# Nefm – IF rod domain-containing protein, Cavia porcellus [A0A286XPP2]

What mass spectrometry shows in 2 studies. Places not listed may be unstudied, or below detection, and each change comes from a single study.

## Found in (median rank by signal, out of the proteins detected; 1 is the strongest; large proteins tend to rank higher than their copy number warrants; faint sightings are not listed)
• sclera | rank 83 of 6100 (1 study)
• retina | rank 120 of 6600 (1 study)
• cochlea | rank 93 of 1300 (1 study)
• choroid | rank 1100 of 6700 (1 study)